# Arabidopsis thaliana PIN3 – Auxin efflux carrier component 3

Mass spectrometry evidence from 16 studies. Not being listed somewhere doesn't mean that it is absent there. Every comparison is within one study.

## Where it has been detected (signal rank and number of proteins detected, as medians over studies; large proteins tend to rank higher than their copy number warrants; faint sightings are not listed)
* leaf epidermis (Arabidopsis thaliana with Fusarium graminearum) — #2500 of 3600 (1 study)
* seedling — #3000 of 5200 (4 studies, 2400 to 3600)
* cell suspension culture — #3200 of 4800 (1 study)
* whole plant — #4700 of 7300 (2 studies, 2900 to 6400)

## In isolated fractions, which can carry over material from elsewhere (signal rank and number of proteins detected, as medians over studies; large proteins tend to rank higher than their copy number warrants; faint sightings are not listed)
* root, plasma membrane — #820 of 4800 (1 study)

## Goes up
* heterozygous uS10c deletion vs wild type — 3-day-old Arabidopsis thaliana seedlings — 5x (n=3)
* nitrogen starvation vs control with nitrogen — Arabidopsis thaliana Col-0 plants — 2.4x (n=4)

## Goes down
* 72 h white light vs 0 h (etiolated) — whole seedlings of Arabidopsis thaliana Col-0 grown 3 days in the dark — 2.1x (n=3)
* 96 h white light vs 0 h (etiolated) — whole seedlings of Arabidopsis thaliana Col-0 grown 3 days in the dark — 2.2x (n=3)
* proUBQ10::sfGFP-MfnG (OMY-producing) vs wild type — shoots of 14-day-old Arabidopsis thaliana seedlings grown on MS Gelzan plates — 1.8x (n=3)
* carbon starvation vs control with carbon — Arabidopsis thaliana Col-0 plants — quantified only in control (n=4)
* carbon starvation vs control with carbon, in atg7 knockout — Arabidopsis thaliana plants — quantified only in atg7 control (n=4)
* carbon starvation vs control with carbon, in atg8 nine-gene mutant — Arabidopsis thaliana plants — quantified only in atg8 control (n=4)

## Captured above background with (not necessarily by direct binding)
* AHA-labelled click enrichment vs no-AHA control — click-enriched newly synthesized proteins from Arabidopsis thaliana seedlings — 6.5x (n=4)
* TurboID-YFP-LTI6b pull-down vs untagged rhm1-1 background — streptavidin pull-downs from biotin-treated rhm1-1 mutant seedlings expressing TurboID-YFP-LTI6b vs streptavidin pull-downs from biotin-treated rhm1-1 mutant seedlings without TurboID construct — 52x (n=3)
* TurboID-ROP6 pull-down vs TurboID-YFP alone, both mock-treated — streptavidin pull-downs from 7-day-old Arabidopsis thaliana seedlings expressing TurboID-Venus-ROP6 vs streptavidin pull-downs from 7-day-old Arabidopsis thaliana seedlings expressing TurboID-YFP — quantified only in ROP6 mock (n=3)
* NRL5-miniTurbo pull-down vs promoter-only YFP-miniTurbo, both on control plates — miniTurbo proximity-labelling pull-downs from Arabidopsis thaliana seedlings — 96x (n=6)
* NRL5-miniTurbo pull-down vs promoter-only YFP-miniTurbo, both under low water potential — miniTurbo proximity-labelling pull-downs from Arabidopsis thaliana seedlings — 75x (n=4)
* NRL5 P335L-miniTurbo pull-down vs promoter-only YFP-miniTurbo, both on control plates — miniTurbo proximity-labelling pull-downs from Arabidopsis thaliana seedlings — 83x (n=6)